## LPC 23:1

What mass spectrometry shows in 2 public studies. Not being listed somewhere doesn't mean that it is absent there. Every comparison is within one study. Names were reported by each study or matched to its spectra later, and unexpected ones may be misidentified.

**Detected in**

epididymal adipose tissue (Mus musculus)  1 study
cerebral cortex (Mus musculus)  1 study
liver (Mus musculus)  1 study
skeletal muscle (Mus musculus)  1 study

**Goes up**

aged (112 weeks) vs young (8 weeks) [cerebral cortex of male C57BL/6J mice]: 3.5x (n=5)
aged (112 weeks) vs young (8 weeks) [liver of male C57BL/6J mice]: 2.5x (n=5)